Pseudomonas aeruginosa PA5046 – Malic enzyme

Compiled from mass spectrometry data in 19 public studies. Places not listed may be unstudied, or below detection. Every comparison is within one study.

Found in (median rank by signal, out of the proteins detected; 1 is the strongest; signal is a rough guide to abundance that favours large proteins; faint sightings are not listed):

  cultured cells; no. 99 of 2800 (11 studies, middle half 67 to 180)
  cultured cells (Pseudomonas aeruginosa with Pseudomonas phage phiKZ); no. 140 of 3000 (2 studies, 88 to 180)
  intracellular in epithelial cells (Pseudomonas aeruginosa with Homo sapiens); no. 200 of 4200 (1 study)
  cultured cells (Pseudomonas aeruginosa with Pseudomonas phage WCHPA-P1); no. 330 of 3400 (1 study)

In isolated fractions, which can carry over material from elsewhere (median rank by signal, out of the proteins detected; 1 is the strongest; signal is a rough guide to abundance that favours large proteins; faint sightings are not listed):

  cultured cells, culture medium; no. 17 of 440 (3 studies, 13 to 66)
  cultured cells, soluble fraction; no. 83 of 2200 (1 study)
  cultured cells, cell surface; no. 140 of 930 (1 study)
  cultured cells, extracellular vesicles; no. 320 of 1800 (1 study)